== Plasmodium falciparum PF3D7_0621800 (Nascent polypeptide-associated complex subunit alpha, putative) ==

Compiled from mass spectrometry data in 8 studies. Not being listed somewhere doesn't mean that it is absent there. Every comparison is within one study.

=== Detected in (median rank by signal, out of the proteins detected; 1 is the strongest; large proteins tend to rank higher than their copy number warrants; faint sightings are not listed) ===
  asexual blood stage (Plasmodium falciparum with Homo sapiens); rank 350 of 5900 (1 study)
  cultured cells; rank 310 of 3500 (3 studies, 300 to 440)
  stage V gametocytes; rank 470 of 2300 (1 study)
  cultured cells (Plasmodium falciparum with Homo sapiens); rank 760 of 2500 (1 study)
  gametocytes; rank 1000 of 4300 (1 study)

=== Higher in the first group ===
  Plasmodium falciparum IGP2 gametocytes in cultured human red blood cells; DPL deletion vs wild type, day 9: 1.6-fold (n=4)

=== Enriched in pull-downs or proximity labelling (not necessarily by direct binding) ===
  anti-HA immunoprecipitates from Plasmodium falciparum DiCre clone II3 parasites in human erythrocytes at 16 h post-invasion; PfAP2-P-3HA pull-down vs control pull-down: 4.8-fold (n=3)
  streptavidin pull-downs from schizont-stage Plasmodium falciparum NF54 parasites cultured in human erythrocytes; PfSAMS-GFP-BirA pull-down vs wild-type NF54 control pull-down: 2.1-fold (n=3)